## mtnU – 2-oxoglutaramate amidase in Bacillus subtilis [O31664]

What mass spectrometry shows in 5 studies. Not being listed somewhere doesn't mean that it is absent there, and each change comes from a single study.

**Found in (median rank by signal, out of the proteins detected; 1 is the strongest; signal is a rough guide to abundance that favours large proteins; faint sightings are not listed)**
  pellicle biofilm — #600 of 2500 (1 study)
  spores and germinating cells — #760 of 1500 (1 study)
  cultured cells — #1000 of 1900 (2 studies, 540 to 1500)

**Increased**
  1 mM diamide for 1 h vs untreated control, in cytosolic proteins of Bacillus subtilis 168 trp+ grown in Belitsky minimal medium: 3x (n=3)
  20 h vs 8 h of biofilm growth, in pellicle biofilm of Bacillus subtilis NCIB 3610: 2.4x (n=3)
  32 h vs 8 h of biofilm growth, in pellicle biofilm of Bacillus subtilis NCIB 3610: 1.9x (n=3)

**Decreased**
  60 min at 54 °C vs before heat shock, ymcA deletion, in Bacillus subtilis cultures grown in LB medium at 37 °C: 3x (n=3)